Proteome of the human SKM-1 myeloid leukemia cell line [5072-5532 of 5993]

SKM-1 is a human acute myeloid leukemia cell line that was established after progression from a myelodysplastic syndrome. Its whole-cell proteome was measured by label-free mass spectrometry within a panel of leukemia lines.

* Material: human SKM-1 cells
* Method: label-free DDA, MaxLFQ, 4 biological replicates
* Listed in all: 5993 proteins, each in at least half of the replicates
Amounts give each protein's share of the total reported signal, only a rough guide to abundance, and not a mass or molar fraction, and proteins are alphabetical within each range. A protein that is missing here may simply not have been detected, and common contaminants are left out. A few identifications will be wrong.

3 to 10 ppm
* AAK1
* ACP2
* ACP3
* ADA2
* ADAM9
* ADCY7
* AGAP3
* AGT
* AGTPBP1
* AKR7A3
* ALG12
* ALG13
* ALG9
* AMFR
* ANAPC10
* ANAPC16
* ANGEL2
* ANKRD39
* AP5Z1
* APBB1
* ARHGAP19
* ARIH2
* ASPM
* ASXL1
* ATAD3B
* ATAD5
* ATF2
* ATF7IP
* ATG2A
* ATG9A
* ATP13A3
* ATP1A3
* ATP1B1
* ATPAF1
* ATXN3
* B3GALT6
* B3GNT2
* B4GALT3
* BBX
* BCL2L11
* BIRC5
* BLOC1S1
* BORCS5
* BORCS6
* BRD7
* C11orf98
* C12orf57
* C15orf39
* C15orf40
* C1orf162
* C1orf198
* C1orf52
* C2orf69
* CABIN1
* CACTIN
* CAMKK2
* CARNMT1
* CASKIN2
* CASP6
* CC2D1B
* CCNY
* CCPG1
* CDC7
* CENPM
* CEP135
* CEP250
* CETN3
* CHMP3
* CHMP4A
* CIR1
* CIT
* CIZ1
* CLASRP
* CLCN3
* CLIP2
* CLSPN
* CNNM3
* CNPY4
* CNST
* COG8
* COL2A1
* COMMD6
* COMMD7
* COQ6
* CORO2A
* COX18
* COX19
* CPNE7
* CPTP
* CR1
* CRACR2A
* CRBN
* CRYBG1
* CSF2RA
* CTH
* CTIF
* CTU2
* CUEDC2
* DAB2
* DAG1
* DCAF11
* DCAF16
* DCP1B
* DGKA
* DHRS1
* DHRS13
* DHTKD1
* DHX34
* DHX57
* DIP2B
* DNAJC1
* DOCK1
* DPY19L1
* DROSHA
* ELP5
* EMC4
* EMILIN2
* ENOSF1
* ENPP4
* ESCO2
* ESS2
* EYA3
* F5GX68
* FAM111A
* FAM234A
* FAM76B
* FAM98C
* FAR2
* FBXL12
* FBXO28
* FBXO4
* FCF1
* FCHSD2
* FCSK
* FHIT
* FIGNL1
* FOXP4
* FPGS
* FPGT
* FRMD8
* FUT8
* FYCO1
* FYTTD1
* GBP5
* GDAP2
* GFER
* GGCX
* GMFB
* GNPNAT1
* GOSR2
* GPATCH1
* GPR108
* GPR89B/GPR89A
* GPS2
* GSDME
* GSK3A
* GTF2H3
* GTF2H4
* GTPBP3
* GTPBP6
* GTPBP8
* HAAO
* HAUS3
* HAUS8
* HLA-F
* HMGCR
* HPS3
* HPS5
* HSCB
* HTRA3
* HUS1
* IFT122
* IGF1R
* IKBKE
* IL1RAP
* IL4I1
* IL6R
* ING5
* INPP4B
* INPP5A
* IPO13
* ITPR2
* ITPRID2
* JADE1
* JAK2
* JPH1
* KAT6A
* KATNB1
* KCTD15
* KCTD9
* KDM5A
* KDM6A/UTY
* KIF18B
* KIF1B
* KIT
* KRIT1
* L3MBTL3
* LDLR
* LENG8
* LIN9
* LRATD2
* LRIF1
* LRRK1
* LSM5
* LYRM4
* MAN1A2
* MAPK12
* MARVELD1
* MAU2
* MBP
* MEAK7
* MED10
* MEIS1
* MELK
* METAP1D
* METTL15
* MICAL3
* MICALL2
* MIEN1
* MINPP1
* MITD1
* MKKS
* MLF2
* MMACHC
* MOB3A
* MOCS3
* MPLKIP
* MRPL21
* MRPL33
* MRPL35
* MRPL51
* MSL1
* MT-ND1
* MTA3
* MTFR2
* MTHFSD
* MTMR1
* MVK
* MX2
* MYB
* MYBL2
* MYLK
* MYSM1
* NAXD
* NCK2
* NCOA1
* NCOA6
* NDST1
* NECTIN2
* NFIC
* NKAP
* NKIRAS2
* NME6
* NOCT
* NR2C2
* NRAS
* NSL1
* NSMCE4A
* NSUN6
* NTAQ1
* NTHL1
* NUDT15
* OGFOD3
* OGFRL1
* OSBPL2
* P4HA2
* PAIP2
* PAK4
* PARD3
* PARS2
* PCBD2
* PCGF6
* PDCD2
* PDZD8
* PEDS1
* PFKFB2
* PHACTR2
* PI4K2A
* PIAS4
* PIK3C2A
* PIK3C2B
* PLA2G4B/JMJD7
* PLCL2
* PLEKHF1
* PODXL2
* POLE
* POLE4
* POP4
* POP7
* PPFIA3
* PPP1R12C
* PPP1R13B
* PPP1R3D
* PPP2CB
* PRKD2
* PRR11
* PRSS21
* PTGR1
* PTPMT1
* PTPRF
* PTX3
* PUS7L
* PVR
* R3HCC1
* RAB29
* RAB3IL1
* RAD51
* RAD51AP1
* RAPGEF1
* RARA
* RARS2
* RASAL1
* RAVER2
* RBBP9
* RBL1
* RBP7
* RECK
* RETREG2
* RETREG3
* RIN3
* RINL
* RNASEH1
* RNF123
* RNF170
* RNF5
* RP9
* RPP21
* RPP25
* RPS6KB2
* RRAS
* RRAS2
* RYBP
* SAC3D1
* SCNM1
* SDHAF2
* SDR39U1
* SDSL
* SEC61G
* SENP6
* SENP7
* SFT2D3
* SGPL1
* SIGLEC12
* SIK3
* SINHCAF
* SIPA1L1
* SIRT1
* SLC15A4
* SLC16A10
* SLC25A29
* SLC25A40
* SLC30A7
* SLC35F2
* SLC39A8
* SLC44A2
* SLC4A2
* SLC66A2
* SMAD5
* SMARCD1
* SNX8
* SORL1
* SP110
* SPG11
* SPNS1
* SPRY4
* ST3GAL1
* STAT2
* STBD1
* STK11
* STX17
* SUPT7L
* SYNE3
* TADA1
* TAF7
* TAF8
* TANGO6
* TANK
* TAPT1
* TBC1D4
* TCF3
* TCP11L1
* TDRD3
* TENT4B
* TGFBRAP1
* THAP12
* THEM4
* TIFA
* TIPIN
* TJP2
* TLK1
* TM2D3
* TMBIM1
* TMC8
* TMED8
* TMEM120A
* TMEM128
* TMEM65
* TMEM68
* TMPPE
* TNRC6B
* TNS1
* TOMM6
* TOR2A
* TPD52L1
* TPK1
* TPST2
* TRAM1
* TRAPPC10
* TRAPPC6A
* TRIAP1
* TRIM11
* TRIM22
* TRIM32
* TRIP10
* TRMU
* TRPV2
* TSC1
* TSEN15
* TSEN2
* TSEN54
* TXNDC15
* TYW1/TYW1B
* UNC119
* UQCC4
* UQCC6
* USP15
* USP20
* VAMP4
* VAMP5
* VGLL4
* VPS26C
* VPS37B
* VRK3
* WASHC3
* WBP4
* WDCP
* WDR41
* WDR47
* WDR6
* WDR7
* WDR81
* WDR89
* WDTC1
* WWOX
* XPR1
* YJU2
* YY1AP1
* ZCCHC4
* ZCCHC9
* ZDHHC13
* ZDHHC2
* ZFC3H1
* ZFYVE16
* ZMYND11
* ZNF384
* ZNF574
* ZNF592
* ZNF609
* ZNF687
* ZNF800
* ZYG11B